Title: Phosphorylation changes when phosphate is resupplied to phosphate-starved Arabidopsis thaliana suspension cells (1 to 184 of 738)

Arabidopsis thaliana suspension cells were starved of phosphate and then given phosphate again, and titanium dioxide-enriched phosphopeptides were compared with those from cells that stayed starved. VIP1 is a kinase that makes inositol pyrophosphates, signalling molecules that report cellular phosphate status in plants.

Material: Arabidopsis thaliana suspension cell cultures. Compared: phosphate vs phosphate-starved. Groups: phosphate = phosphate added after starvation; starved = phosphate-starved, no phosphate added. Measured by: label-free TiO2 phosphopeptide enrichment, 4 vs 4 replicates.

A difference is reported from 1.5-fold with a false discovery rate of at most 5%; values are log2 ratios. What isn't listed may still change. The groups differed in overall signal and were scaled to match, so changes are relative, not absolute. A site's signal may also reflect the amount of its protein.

Of 3065 phosphorylation sites tested, 461 were higher and 277 lower in “phosphate” than in “starved”.

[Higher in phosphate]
- Glutamate decarboxylase 1 (GAD1 S8) [Q42521]  +7.8, q=0.0001
- Glutamate decarboxylase 1 (GAD1 S4) [Q42521]  +6.2, q=0.0002
- Inositol hexakisphosphate and diphosphoinositol-pentakisphosphate kinase VIP1 (VIP1 S435 and/or S437) [F4J8C6]  +6.0, q=0.0002
- Probable sucrose-phosphate synthase 2 (SPS2 S693) [Q9FY54]  +5.6, q=0.005
- Glutamate decarboxylase 1 (GAD1 S13) [Q42521]  +5.4, q=8e-05
- Alkaline/neutral invertase CINV1 (CINV1 S74) [Q9LQF2]  +5.2, q=0.0007
- nucleolin (At1g19990 S178 and/or S179 and/or T187) [AT1G19990]  +5.1, q=0.001
- Kinesin-like protein KIN-12F (KIN12F S689) [F4JDI6]  +4.8, q=0.007
- Sister chromatid cohesion protein PDS5 homolog C (PDS5C T289) [Q8GUP3]  +4.5, q=0.002
- Universal stress protein PHOS32 (PHOS32 S35 and/or S36) [Q8VYN9]  +4.5, q=0.008
- Respiratory burst oxidase homolog protein D (RBOHD S343 and/or S347) [Q9FIJ0]  +4.5, q=0.001
- CBS domain-containing protein CBSCBSPB3 (CBSCBSPB3 S33) [Q9LF97]  +4.5, q=0.0006
- Universal stress protein PHOS32 (PHOS32 S219) [Q8VYN9]  +4.5, q=0.003
- Universal stress protein PHOS32 (PHOS32 S30) [Q8VYN9]  +4.4, q=0.003
- Phosphatidylserine decarboxylase proenzyme 3 (PSD3 S37) [A4GNA8]  +4.2, q=0.0002
- Glucose-6-phosphate 1-dehydrogenase 6, cytoplasmic (G6PD6 S12) [Q9FJI5]  +4.2, q=0.0002
- Serine/threonine-protein kinase BSK3 (BSK3 S210) [Q8W4L3]  +4.1, q=0.003
- E3 ubiquitin ligase PARAQUAT TOLERANCE 3 (PQT3 S800 and/or S802) [F4JP52]  +4.1, q=0.002
- Phosphatidylserine decarboxylase proenzyme 3 (PSD3 S31) [A4GNA8]  +4.1, q=0.0002
- Phosphatidylserine decarboxylase proenzyme 3 (PSD3 S35) [A4GNA8]  +4.1, q=0.0006
- Glucose-6-phosphate 1-dehydrogenase 6, cytoplasmic (G6PD6 S18) [Q9FJI5]  +4.1, q=0.0002
- Enhancer of mRNA-decapping protein 4 (VCS T1152) [Q9LTT8]  +4.0, q=0.04
- Tetratricopeptide repeat (TPR)-like superfamily protein (At4g37210 S415 and/or S416) [AT4G37210]  +4.0, q=0.001
- Ubiquitin carboxyl-terminal hydrolase 24 (UBP24 S118 and/or S120) [Q9FPS3]  +4.0, q=0.002
- Calcium-dependent protein kinase 5 (CPK5 T544 and/or S552) [Q38871]  +4.0, q=0.0005
- BSD domain-containing protein (At2g10950 S307) [AT2G10950]  +4.0, q=0.001
- NPL4-like protein 2 (At2g47970 S92) [O82264]  +4.0, q=0.0002
- early endosome antigen (At2g32240 S1271) [AT2G32240]  +3.9, q=0.0002
- Phosphoenolpyruvate carboxykinase (ATP) 1 (PCK1 T65) [Q9T074]  +3.9, q=0.0002
- microtubule-associated futsch-like protein (At5g62550 S99) [AT5G62550]  +3.9, q=0.02
- Mitogen-activated protein kinase 4 (MPK4 T201 and/or Y203) [Q39024]  +3.9, q=0.0006
- Glucose-6-phosphate 1-dehydrogenase 6, cytoplasmic (G6PD6 T13) [Q9FJI5]  +3.9, q=0.0006
- Calcium-dependent protein kinase 3 (CPK3 S18) [Q42479]  +3.9, q=0.03
- Heat shock 70 kDa protein 7, chloroplastic (HSP70-7 T715) [Q9LTX9]  +3.9, q=0.001
- KIN14B-interacting protein At4g14310 (At4g14310 S103) [F4JUQ2]  +3.8, q=0.0002
- Receptor-like protein kinase THESEUS 1 (THE1 T483) [Q9LK35]  +3.8, q=0.003
- Varicose-related protein (VCR T1151) [Q9LTT9]  +3.8, q=0.01
- coiled-coil protein (At2g45520 T74) [AT2G45520]  +3.7, q=0.0007
- Phosphoenolpyruvate carboxykinase (ATP) 1 (PCK1 S62) [Q9T074]  +3.7, q=0.0002
- Receptor protein kinase TMK1 (TMK1 S519) [P43298]  +3.7, q=0.0006
- Calcium-binding EF hand family protein (At1g20760 S939 and/or S942) [AT1G20760]  +3.6, q=0.01
- transmembrane protein (At2g35658 S11) [AT2G35658]  +3.6, q=0.008
- MLO-like protein 8 (MLO8 S512) [O22757]  +3.6, q=0.01
- S-adenosyl-L-methionine-dependent methyltransferases superfamily protein (At1g66680 S54) [AT1G66680]  +3.6, q=0.01
- BSD domain-containing protein (At2g10950 S301) [AT2G10950]  +3.6, q=0.002
- Nuclear transport factor 2 (NTF2) family protein with RNA binding (RRM-RBD-RNP motifs) domain-containing protein (At3g25150 S210) [AT3G25150]  +3.6, q=0.02
- Plant UBX domain-containing protein 13 (PUX13 S285) [Q9C5G7]  +3.6, q=0.001

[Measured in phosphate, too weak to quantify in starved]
- Glutamate decarboxylase 1 (GAD1 S16) [Q42521]  4/4 replicates
- Endoglucanase 9 (CEL3 S56 and/or S59 and/or S62) [Q9C9H5]  4/4 replicates
- Alkaline/neutral invertase CINV1 (CINV1 T50) [Q9LQF2]  4/4 replicates
- Protein WVD2-like 5 (WDL5 S344 and/or S350) [Q94C48]  4/4 replicates
- Ubiquitin-specific protease family C19-related protein (AT1G78880.1 S72)  4/4 replicates
- Pyrophosphate-energized vacuolar membrane proton pump 1 (AVP1 S41) [P31414]  4/4 replicates
- Pyrophosphate-energized vacuolar membrane proton pump 1 (AVP1 S47) [P31414]  4/4 replicates
- Formin-like protein 10 (FH10 S142 and/or S145) [Q9SRR2]  4/4 replicates
- Ethanolamine-phosphate cytidylyltransferase (PECT1 S203) [Q9ZVI9]  4/4 replicates
- Serine/threonine-protein kinase PBS1 (PBS1 S21) [Q9FE20]  4/4 replicates
- Probable receptor-like protein kinase At3g17420 (At3g17420 S70) [Q9LRP3]  4/4 replicates
- Varicose-related protein (VCR S1156) [Q9LTT9]  4/4 replicates
- Protein CROWDED NUCLEI 2 (CRWN2 S911) [Q9SAF6]  4/4 replicates
- Myosin-binding protein 3 (MYOB3 S227) [Q0WNW4]  4/4 replicates
- Nuclear transport factor 2 (NTF2) family protein with RNA binding (RRM-RBD-RNP motifs) domain-containing protein (At3g25150 S288 and/or S291) [AT3G25150]  4/4 replicates
- Chloride channel protein CLC-c (CLC-C S27 and/or S34) [Q96282]  4/4 replicates
- Enhancer of mRNA-decapping protein 4 (VCS S1141) [Q9LTT8]  4/4 replicates
- MLO-like protein 1 (MLO1 S471) [O49621]  4/4 replicates
- Calcium-dependent protein kinase 3 (CPK3 S17) [Q42479]  4/4 replicates
- dentin sialophosphoprotein-like protein (At3g54760 S481 and/or S487) [AT3G54760]  4/4 replicates
- Receptor-like protein kinase THESEUS 1 (THE1 S485) [Q9LK35]  4/4 replicates
- Protein kinase superfamily protein (At4g02010 S364) [AT4G02010]  4/4 replicates
- transmembrane protein (Protein of unknown function DUF2359%2C transmembrane) (AT1G70770.2 T83 and/or S95)  4/4 replicates
- Tubulin alpha-6 chain (TUBA6 T349) [P29511]  4/4 replicates
- Ribonuclease TUDOR 1 (TSN1 T980) [Q8VZG7]  4/4 replicates
- Ribonuclease TUDOR 1 (TSN1 Y970) [Q8VZG7]  4/4 replicates
- Calcium-dependent protein kinase 8 (CPK8 Y27 and/or T38) [Q42438]  4/4 replicates
- DNA-directed RNA polymerase I subunit 1 (NRPA1 S273) [Q9SVY0]  4/4 replicates
- Ubiquitin-specific protease family C19-related protein (AT1G78880.1 S74 and/or S78)  4/4 replicates
- Serine/threonine-protein kinase TOR (TOR S548) [Q9FR53]  4/4 replicates
- Eukaryotic translation initiation factor 4B3 (EIF4B3 S234) [Q9SZP8]  4/4 replicates
- Protein trichome birefringence-like 39 (TBL39 S95 and/or S98) [Q9SIN2]  4/4 replicates
- BEACH domain-containing protein C2 (BCHC2 T2121 and/or S2122) [F4IG73]  4/4 replicates
- Protein ESSENTIAL FOR POTEXVIRUS ACCUMULATION 1 (EXA1 S716 and/or S719) [Q9FMM3]  4/4 replicates
- Polyadenylate-binding protein-interacting protein 4 (CID4 S454 and/or S455) [Q94AM9]  4/4 replicates
- Auxilin-related protein 2 (At4g12770 S425) [Q0WQ57]  4/4 replicates
- Aspartyl protease family protein 2 (APF2 S312) [Q9LNJ3]  4/4 replicates
- COP1-interacting protein 4 (At5g37190 S194 and/or S200) [AT5G37190]  4/4 replicates
- bZIP transcription factor 29 (BZIP29 S321 and/or S324) [Q8H1F0]  4/4 replicates
- Receptor-like protein kinase THESEUS 1 (THE1 S481) [Q9LK35]  4/4 replicates
- FHA domain-containing protein PS1 (PS1 T52) [B7SY83]  4/4 replicates
- Ribosome biogenesis protein NOP53 (At2g40430 S37) [O22892]  4/4 replicates
- Enhancer of mRNA-decapping protein 4 (VCS T1146) [Q9LTT8]  4/4 replicates
- Mitogen activated protein kinase kinase kinase-like protein (At3g58640 S416 and/or S418) [AT3G58640]  4/4 replicates
- Casein kinase 1-like protein 2 (CKL2 S379) [Q9CAI5]  4/4 replicates
- Casein kinase 1-like protein 2 (CKL2 S376) [Q9CAI5]  4/4 replicates
- microtubule-associated protein-like protein (At4g39320 S39) [AT4G39320]  4/4 replicates

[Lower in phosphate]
- Serine/arginine-rich splicing factor RSZ22 (RSZ22 S160 and/or S162) [O81126]  -5.9, q=0.03
- pre-mRNA-splicing factor of RES complex protein (AT1G31870.2 S266 and/or S268)  -5.7, q=0.03
- Inorganic phosphate transporter 1-4 (PHT1-4 S524) [Q96303]  -5.3, q=8e-05
- Peptidyl-prolyl cis-trans isomerase CYP95 (CYP95 S498) [Q8RWY7]  -5.0, q=0.03
- Peptidyl-prolyl cis-trans isomerase CYP95 (CYP95 S496) [Q8RWY7]  -5.0, q=0.03
- Integrin-linked protein kinase family (At3g58760 Y456) [AT3G58760]  -4.4, q=0.0006
- Serine/threonine-protein kinase GRIK2 (GRIK2 S38) [Q5HZ38]  -4.3, q=0.002
- Serine/arginine-rich SC35-like splicing factor SCL30A (SCL30A S235) [Q9LHP2]  -4.3, q=0.0006
- phox (PX) domain-containing protein (AT1G15240.5 T489 and/or S490)  -3.7, q=0.003
- Serine/arginine-rich SC35-like splicing factor SCL30A (SCL30A S243) [Q9LHP2]  -3.7, q=0.002
- Serine/arginine-rich SC35-like splicing factor SCL33 (SCL33 Y163) [Q9SEU4]  -3.7, q=0.001
- Peptidyl-prolyl cis-trans isomerase CYP95 (CYP95 S630) [Q8RWY7]  -3.7, q=0.003
- BTB/POZ domain-containing protein At3g26490 (At3g26490 S376 and/or S378) [Q9LIM6]  -3.6, q=0.002
- Reticulon-like protein B3 (RTNLB3 S29 and/or S30) [Q9SH59]  -3.5, q=0.04
- DEAD-box ATP-dependent RNA helicase 40 (RH40 S1015) [Q9SQV1]  -3.5, q=0.0006
- Peptidyl-prolyl cis-trans isomerase CYP95 (CYP95 S632) [Q8RWY7]  -3.4, q=0.006
- Sister chromatid cohesion protein PDS5 homolog A (PDS5A S1584) [B6EUB3]  -3.4, q=0.02
- DEAD-box ATP-dependent RNA helicase 40 (RH40 S1017) [Q9SQV1]  -3.4, q=0.001
- ABC transporter G family member 3 (ABCG3 S80) [Q9ZUU9]  -3.3, q=0.03
- splicing factor PWI domain-containing protein (At2g29210 S631) [AT2G29210]  -3.1, q=0.001
- DEAD-box ATP-dependent RNA helicase 40 (RH40 S1013) [Q9SQV1]  -3.1, q=0.006
- splicing factor PWI domain-containing protein (At2g29210 S622) [AT2G29210]  -3.0, q=0.0006
- Mitogen-activated protein kinase kinase kinase 3 (MAPKKK3 S542) [F4HRJ4]  -3.0, q=0.05
- Polynucleotide 3'-phosphatase ZDP (ZDP S322 and/or S325) [Q84JE8]  -3.0, q=0.04
- DEAD-box ATP-dependent RNA helicase 40 (RH40 S1019) [Q9SQV1]  -3.0, q=0.001
- splicing factor PWI domain-containing protein (At2g29210 S629) [AT2G29210]  -3.0, q=0.0007
- Serine/threonine-protein kinase GRIK2 (GRIK2 Y32) [Q5HZ38]  -3.0, q=0.02
- Serine/threonine-protein kinase GRIK2 (GRIK2 T36) [Q5HZ38]  -3.0, q=0.02
- Protein NETWORKED 1C (NET1C S1110) [Q9ZQX8]  -2.9, q=0.03
- NEFA-interacting nuclear protein (At3g62140 S210) [AT3G62140]  -2.9, q=0.02
- Serine/arginine-rich SC35-like splicing factor SCL30 (SCL30 S254) [Q8L3X8]  -2.9, q=0.02
- phox (PX) domain-containing protein (AT1G15240.5 S557)  -2.8, q=0.01
- Potassium transporter 7 (POT7 S721) [Q9FY75]  -2.8, q=0.05
- Sucrose-phosphate synthase 1 (SPS1 S677) [Q94BT0]  -2.8, q=0.0002
- Octicosapeptide/Phox/Bem1p family protein (At5g64430 Y9) [AT5G64430]  -2.7, q=0.02
- Sucrose-phosphate synthase 1 (SPS1 S688) [Q94BT0]  -2.7, q=0.0002
- Plant UBX domain-containing protein 3 (PUX3 Y43) [Q9SUG6]  -2.7, q=0.01
- Eukaryotic peptide chain release factor subunit 1-2 (ERF1-2 S425) [Q9LPV8]  -2.7, q=0.001
- Helicase protein MOM1 (MOM1 S222 and/or S235) [Q9M658]  -2.7, q=0.03
- Plastid division protein PDV2 (PDV2 S50) [Q9XII1]  -2.7, q=0.01
- Eukaryotic peptide chain release factor subunit 1-2 (ERF1-2 S433) [Q9LPV8]  -2.6, q=0.007
- Serine/arginine-rich splicing factor RS2Z33 (RS2Z33 S271) [Q8VYA5]  -2.6, q=0.02
- Phosphoenolpyruvate carboxylase 3 (PPC3 S11) [Q84VW9]  -2.6, q=0.02
- Octicosapeptide/Phox/Bem1p family protein (At5g09620 S16) [AT5G09620]  -2.6, q=0.02
- Serine/arginine-rich SC35-like splicing factor SCL30 (SCL30 S256 and/or S260) [Q8L3X8]  -2.6, q=0.007
- Peptidyl-prolyl cis-trans isomerase CYP95 (CYP95 S757) [Q8RWY7]  -2.6, q=0.01
- N-terminal-transmembrane-C2 domain type 5.1 (AT1G50260.2 T505 and/or S506)  -2.6, q=0.02

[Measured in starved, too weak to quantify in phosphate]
- PQ-loop repeat family protein / transmembrane family protein (At4g36850 S174 and/or T180) [AT4G36850]  4/4 replicates
- U4/U6.U5 small nuclear ribonucleoprotein (At5g57370 S96 and/or S98) [AT5G57370]  4/4 replicates
- Protein ENHANCED DISEASE RESISTANCE 2 (EDR2 T137) [F4JSE7]  4/4 replicates
- Serine/threonine-protein kinase GRIK2 (GRIK2 S28) [Q5HZ38]  4/4 replicates
- octicosapeptide/Phox/Bem1p (PB1) domain-containing protein (AT1G70640.1 S135)  4/4 replicates
- WUSCHEL-related homeobox 11 (WOX11 S16) [Q6X7J3]  4/4 replicates
- Sister chromatid cohesion protein PDS5 homolog E (PDS5E S333) [Q9S9P0]  4/4 replicates
- Sister chromatid cohesion protein PDS5 homolog E (PDS5E T325) [Q9S9P0]  4/4 replicates
- phospholipase-like protein (PEARLI 4) family protein (At2g20950 S30) [AT2G20950]  4/4 replicates
- Mitochondrial import inner membrane translocase subunit Tim17/Tim22/Tim23 family protein (AT5G51150.1 S14)  4/4 replicates
- Serine/threonine-protein kinase PBS1 (PBS1 S405 and/or S410) [Q9FE20]  4/4 replicates
- Probable metal-nicotianamine transporter YSL5 (YSL5 S394) [Q9LUN2]  4/4 replicates
- Octicosapeptide/Phox/Bem1p family protein (At5g63130 S143) [AT5G63130]  4/4 replicates
- Octicosapeptide/Phox/Bem1p family protein (At5g63130 S135) [AT5G63130]  4/4 replicates
- GRIP/coiled-coil protein (AT4G02800.1 S24)  4/4 replicates
- WUSCHEL-related homeobox 11 (WOX11 S22) [Q6X7J3]  4/4 replicates
- Nuclear pore complex protein NUP96 (NUP96 S523) [Q8LLD0]  4/4 replicates
- Transcription factor TGA6 (TGA6 S11 and/or T12) [Q39140]  4/4 replicates
- CRS1 / YhbY (CRM) domain-containing protein (At3g18390 S148) [AT3G18390]  4/4 replicates
- Remorin family protein (At1g45207 S376) [AT1G45207]  4/4 replicates
- Probable serine/threonine-protein kinase PBL3 (PBL3 S22) [O49840]  4/4 replicates
- WUSCHEL-related homeobox 11 (WOX11 S19) [Q6X7J3]  4/4 replicates
- Octicosapeptide/Phox/Bem1p family protein (At5g63130 S139) [AT5G63130]  4/4 replicates
- SNARE-interacting protein KEULE (KEU T575) [Q9C5X3]  4/4 replicates
- camphor resistance CrcB family protein (At2g41705 S42 and/or S44) [AT2G41705]  4/4 replicates
- Protein kinase superfamily protein (At1g73460 S767) [AT1G73460]  4/4 replicates
- Protein CROWDED NUCLEI 1 (CRWN1 S932) [F4HRT5]  4/4 replicates
- Protein kinase superfamily protein (At1g73460 S766) [AT1G73460]  4/4 replicates
- Putative glycerol-3-phosphate transporter 1 (At3g47420 S283) [Q9C5L3]  4/4 replicates
- Zinc finger CCCH domain-containing protein 19 (NERD S771) [Q9SIV5]  4/4 replicates
- RING/U-box superfamily protein (At5g60580 T71 and/or S73) [AT5G60580]  4/4 replicates
- Peptidyl-prolyl cis-trans isomerase CYP95 (CYP95 S471) [Q8RWY7]  4/4 replicates
- dentin sialophosphoprotein%2C putative (DUF1296) (At3g13990 S455) [AT3G13990]  4/4 replicates
- CCT motif family protein (At5g53420 S125) [AT5G53420]  4/4 replicates
- DNAJ heat shock N-terminal domain-containing protein (At2g35540 T277) [AT2G35540]  4/4 replicates
- Protein NETWORKED 1D (NET1D S1732) [F4HZB5]  4/4 replicates
- Serine/arginine-rich splicing factor RS41 (RS41 S239) [P92966]  4/4 replicates
- Ethylene-insensitive protein 2 (EIN2 S648) [Q9S814]  4/4 replicates
- Tetratricopeptide repeat (TPR)-like superfamily protein (At4g37210 S202) [AT4G37210]  4/4 replicates
- Serine/arginine-rich splicing factor RS31 (RS31 S191) [P92964]  4/4 replicates
- Regulatory-associated protein of TOR 1 (RAPTOR1 S916) [Q93YQ1]  4/4 replicates
- PQ-loop repeat family protein / transmembrane family protein (At4g36850 S178) [AT4G36850]  4/4 replicates
- Regulatory-associated protein of TOR 1 (RAPTOR1 T912) [Q93YQ1]  4/4 replicates

Phosphate resupply raises phosphorylation on GAD1, on VIP1 and on the sugar-metabolism enzymes SPS2 and CINV1. It lowers phosphorylation on many splicing-related proteins, including RSZ22, SCL30A, CYP95 and RH40. The drop at PHT1-4 S524 partly reflects the PHT1-4 protein itself falling when phosphate returns, because site intensities are not corrected for protein amount.